**Tricarboxylic acid cycle intermediates and related organic acids in hippocampus of sedentary adult male F344 rats**

Adult male F344 rats were the sedentary control group of an endurance treadmill training study. Over eight weeks they sat on a stationary treadmill for brief sessions five days a week, so that their handling matched that of the exercised rats. Their hippocampi were powdered and analysed with a targeted gas chromatography–mass spectrometry panel for citric acid cycle intermediates, using isotope-labelled internal standards.

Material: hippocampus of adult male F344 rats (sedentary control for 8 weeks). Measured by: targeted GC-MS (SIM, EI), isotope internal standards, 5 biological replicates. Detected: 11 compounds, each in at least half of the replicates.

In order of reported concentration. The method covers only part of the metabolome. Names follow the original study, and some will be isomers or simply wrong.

Lactic acid
Glutamic acid
Aspartic acid
Malic acid
Fumaric acid
Citric acid
Succinic acid
2-Oxoglutaric acid
2-Hydroxyglutaric acid
Isocitric acid
cis-Aconitic acid

Lactic acid and glutamic acid dominate this targeted set. High lactate in brain extracts partly reflects glycolysis that continues after death, while glutamate is abundant because it is the main excitatory neurotransmitter. Among the cycle intermediates proper, malic and fumaric acid rank above citric, succinic and 2-oxoglutaric acid, and cis-aconitic acid ranks lowest.